## Polar metabolites and lipids in ovaries of sedentary young adult F344 rats (HILIC, positive ion mode)

Whole ovaries were taken from adult female Fischer 344 rats that served as sedentary controls in an 8-week treadmill endurance training study. The controls were handled on the same schedule as the trained rats, placed on a stationary treadmill for 15 minutes a day, five days a week. Tissue extracts were profiled by hydrophilic interaction chromatography with positive-mode mass spectrometry, which favours polar and basic compounds such as amino acids, choline species and acylcarnitines.

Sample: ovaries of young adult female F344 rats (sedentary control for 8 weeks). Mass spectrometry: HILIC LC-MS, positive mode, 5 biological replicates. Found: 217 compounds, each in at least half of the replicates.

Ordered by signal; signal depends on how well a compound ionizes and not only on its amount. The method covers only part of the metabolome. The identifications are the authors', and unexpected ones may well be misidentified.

| rank | name | detected in |
| --- | --- | --- |
| 1 | Phosphocholine | 5/5 |
| 2 | PC 36:2 | 5/5 |
| 3 | Leucine | 5/5 |
| 4 | Isoleucine | 5/5 |
| 5 | Valine | 5/5 |
| 6 | Phenylalanine | 5/5 |
| 7 | GABA | 5/5 |
| 8 | CAR 2:0 | 5/5 |
| 9 | Carnitine | 5/5 |
| 10 | SM 34:1;O2 | 5/5 |
| 11 | Tryptophan | 5/5 |
| 12 | Glycerophosphocholine | 5/5 |
| 13 | Tyrosine | 5/5 |
| 14 | beta-Alanine | 5/5 |
| 15 | Taurine | 5/5 |
| 16 | PE 38:4 | 5/5 |
| 17 | Creatine | 5/5 |
| 18 | PE P-38:5 | 5/5 |
| 19 | Betaine | 5/5 |
| 20 | ADMA | 5/5 |
| 21 | Adenosine | 5/5 |
| 22 | LPC 16:0 | 5/5 |
| 23 | SM with a 18:0 acyl chain | 5/5 |
| 24 | CAR 4:0 | 5/5 |
| 25 | Dimethylglycine | 5/5 |
| 26 | Choline | 5/5 |
| 27 | PE P-36:5 | 5/5 |
| 28 | PC O-36:5 | 5/5 |
| 29 | LPC 18:0 | 5/5 |
| 30 | PE P-38:6 | 5/5 |
| 31 | Nicotinamide | 5/5 |
| 32 | Glutathione | 5/5 |
| 33 | SDMA | 5/5 |
| 34 | PE 36:4 | 5/5 |
| 35 | Inosine | 5/5 |
| 36 | PC 30:0 | 5/5 |
| 37 | CAR 16:0 | 5/5 |
| 38 | Histamine | 5/5 |
| 39 | CAR 18:0 | 5/5 |
| 40 | PE 36:2 | 5/5 |
| 41 | PC O-38:6 | 5/5 |
| 42 | PC 34:3 | 5/5 |
| 43 | Glutamine | 5/5 |
| 44 | LPC 18:2 | 5/5 |
| 45 | SM with a 18:1 acyl chain | 5/5 |
| 46 | SM 38:1;O2 | 5/5 |
| 47 | PE P-40:7 | 5/5 |
| 48 | 4-Guanidinobutanoic acid | 5/5 |
| 49 | CAR 3:0 | 5/5 |
| 50 | PE 34:2 | 5/5 |
| 51 | CAR 18:1 | 5/5 |
| 52 | Proline | 5/5 |
| 53 | SM 40:1;O2 | 5/5 |
| 54 | Arginine | 5/5 |
| 55 | SM 34:2;O2 | 5/5 |
| 56 | PE P-38:7 | 5/5 |
| 57 | Biliverdin | 5/5 |
| 58 | Phenylacetylglycine | 5/5 |
| 59 | PE 34:0 | 5/5 |
| 60 | Cer 18:1;O2/24:1 | 5/5 |
| 61 | Glutamic acid | 5/5 |
| 62 | LPC 22:6 | 5/5 |
| 63 | Xanthosine | 5/5 |
| 64 | 5'-Methylthioadenosine | 5/5 |
| 65 | Sphingosine | 5/5 |
| 66 | PC 32:2 | 5/5 |
| 67 | Pantothenic acid | 5/5 |
| 68 | PE 40:6 | 5/5 |
| 69 | CAR 18:2 | 5/5 |
| 70 | Pantothenol | 5/5 |
| 71 | LPC 20:4 | 5/5 |
| 72 | PE 38:6 | 5/5 |
| 73 | Lysine | 5/5 |
| 74 | Cytidine | 5/5 |
| 75 | CAR 5:1 | 5/5 |
| 76 | CAR 14:0 | 5/5 |
| 77 | LPE 18:0 | 5/5 |
| 78 | PC P-38:7 | 5/5 |
| 79 | Cer 18:1;O2/16:0 | 5/5 |
| 80 | LPC 18:1 | 5/5 |
| 81 | Guanosine | 5/5 |
| 82 | Gamma-butyrobetaine | 5/5 |
| 83 | CAR 20:4 | 5/5 |
| 84 | PC 34:4 | 5/5 |
| 85 | LPC 22:4 | 5/5 |
| 86 | 1-Methylnicotinamide | 5/5 |
| 87 | N1-Acetylspermidine | 5/5 |
| 88 | Creatinine | 5/5 |
| 89 | Proline betaine | 5/5 |
| 90 | CAR 5:0 | 5/5 |
| 91 | LPC 20:3 | 5/5 |
| 92 | PE P-34:2 | 5/5 |
| 93 | 1-Methylguanosine | 5/5 |
| 94 | CAR 6:0 | 5/5 |
| 95 | Histidine | 5/5 |
| 96 | Alanine | 5/5 |
| 97 | CAR 20:0 | 5/5 |
| 98 | LPE 20:4 | 5/5 |
| 99 | LPC 22:5 | 5/5 |
| 100 | S-Adenosylhomocysteine | 5/5 |
| 101 | Glutamyl-lysine | 5/5 |
| 102 | PE P-36:3 | 5/5 |
| 103 | Xanthine | 5/5 |
| 104 | N-Acetylglutamine | 5/5 |
| 105 | N2,N2-Dimethylguanosine | 5/5 |
| 106 | CAR 14:1 | 5/5 |
| 107 | Aspartic acid | 5/5 |
| 108 | Deoxycytidine | 5/5 |
| 109 | LPE 16:0 | 5/5 |
| 110 | 2'-O-Methyladenosine | 5/5 |
| 111 | CAR 12:0 | 5/5 |
| 112 | Serotonin | 5/5 |
| 113 | CAR 8:0 | 5/5 |
| 114 | LPC 18:3 | 5/5 |
| 115 | Trigonelline | 5/5 |
| 116 | Citrulline | 5/5 |
| 117 | Methionine | 5/5 |
| 118 | PC O-34:3 | 5/5 |
| 119 | N-Acetylmethionine | 5/5 |
| 120 | Phytosphingosine | 5/5 |
| 121 | LPE 20:0 | 5/5 |
| 122 | LPE 18:1 | 5/5 |
| 123 | N6,N6,N6-Trimethyllysine | 5/5 |
| 124 | CAR 16:0;OH | 5/5 |
| 125 | CAR 10:0 | 5/5 |
| 126 | CAR 18:1;OH | 5/5 |
| 127 | PE P-34:3 | 5/5 |
| 128 | Linoleoyl ethanolamide | 5/5 |
| 129 | LPC 16:1 | 5/5 |
| 130 | S-Adenosylmethionine | 5/5 |
| 131 | cAMP | 5/5 |
| 132 | Agmatine | 5/5 |
| 133 | Thiamine | 5/5 |
| 134 | Asparagine | 5/5 |
| 135 | Sphinganine | 5/5 |
| 136 | N-Acetylleucine | 5/5 |
| 137 | Hydroxyproline | 5/5 |
| 138 | LPC P-18:1 | 5/5 |
| 139 | Glycine | 5/5 |
| 140 | 3-Methylhistidine | 5/5 |
| 141 | 5-Methylcytidine | 5/5 |
| 142 | CAR 14:2 | 5/5 |
| 143 | 5-Methylcytosine | 5/5 |
| 144 | Putrescine | 5/5 |
| 145 | Hypotaurine | 5/5 |
| 146 | Threonine | 5/5 |
| 147 | Urocanic acid | 5/5 |
| 148 | LPC 14:0 | 5/5 |
| 149 | N4-Acetylcytidine | 5/5 |
| 150 | C-Glycosyltryptophan | 5/5 |
| 151 | CAR 12:1 | 5/5 |
| 152 | NMMA | 5/5 |
| 153 | Biopterin | 5/5 |
| 154 | Allantoin | 5/5 |
| 155 | Cystine | 5/5 |
| 156 | N-Acetylornithine | 5/5 |
| 157 | Acetylcholine | 5/5 |
| 158 | Serine | 5/5 |
| 159 | Ornithine | 5/5 |
| 160 | LPC 20:5 | 5/5 |
| 161 | N1-Methyl-2-pyridone-5-carboxamide | 5/5 |
| 162 | LPC 20:1 | 5/5 |
| 163 | 3-Guanidinopropionic acid | 5/5 |
| 164 | LPE 22:6 | 5/5 |
| 165 | LPC 24:0 | 5/5 |
| 166 | Pipecolic acid | 5/5 |
| 167 | CAR 7:0 | 5/5 |
| 168 | 1-Methyladenosine | 5/5 |
| 169 | LPE 18:3 | 5/5 |
| 170 | N-alpha-Acetylarginine | 5/5 |
| 171 | Uric acid | 5/5 |
| 172 | 7-Methylguanine | 5/5 |
| 173 | Progesterone | 5/5 |
| 174 | Guanidoacetic acid | 5/5 |
| 175 | N6-Acetyllysine | 5/5 |
| 176 | Imidazolepropionic acid | 5/5 |
| 177 | Arachidoyl ethanolamide | 5/5 |
| 178 | N-Acetylputrescine | 5/5 |
| 179 | N-Acetylaspartic acid | 5/5 |
| 180 | SM with a 14:0 acyl chain | 5/5 |
| 181 | N-Lauroylglycine | 5/5 |
| 182 | Hippuric acid | 5/5 |
| 183 | LPC P-16:1 | 5/5 |
| 184 | CAR 26:0 | 5/5 |
| 185 | S-Methylcysteine S-oxide | 5/5 |
| 186 | DG 34:1 | 5/5 |
| 187 | CAR DC 3:0;Me | 5/5 |
| 188 | Anserine | 5/5 |
| 189 | N-Acetylgalactosamine | 5/5 |
| 190 | Imidazoleacetic acid | 5/5 |
| 191 | N-Acetylhistidine | 5/5 |
| 192 | Homoarginine | 5/5 |
| 193 | N-Methylproline | 5/5 |
| 194 | LPE 18:2 | 5/5 |
| 195 | N6,N6-Dimethyllysine | 5/5 |
| 196 | Deoxyadenosine | 5/5 |
| 197 | N-Carbamoyl-beta-alanine | 5/5 |
| 198 | 1-Methylhistamine | 5/5 |
| 199 | LPE 16:1 | 5/5 |
| 200 | Pterin | 5/5 |
| 201 | N6-Methyllysine | 5/5 |
| 202 | Ala-Ala | 5/5 |
| 203 | 21-Deoxycortisol | 5/5 |
| 204 | Leu-Gly | 5/5 |
| 205 | N-Acetylhistamine | 5/5 |
| 206 | CAR 3:0;DC | 5/5 |
| 207 | Methionine sulfoxide | 5/5 |
| 208 | CAR 4:0;OH | 5/5 |
| 209 | Methylguanidine | 5/5 |
| 210 | Kynurenic acid | 5/5 |
| 211 | Acisoga | 5/5 |
| 212 | Methylimidazoleacetic acid | 5/5 |
| 213 | N-Acetyltryptophan | 5/5 |
| 214 | 4-Pyridoxic acid | 5/5 |
| 215 | Pro-Gly | 5/5 |
| 216 | 5-Hydroxytryptophol | 3/5 |
| 217 | Cadaverine | 5/5 |

Phosphocholine, phosphatidylcholines and sphingomyelins rank high, together with the branched-chain and aromatic amino acids, acetylcarnitine and free carnitine, a pattern typical of membrane-rich tissue measured in positive mode. Progesterone, the main steroid of the corpus luteum, is detected but ranks low, probably because it ionizes poorly under these conditions. Signal strength depends on how well each compound ionizes, so ranks do not directly reflect how much of each compound is present, and the vascularized ovary also carries some blood-borne metabolites.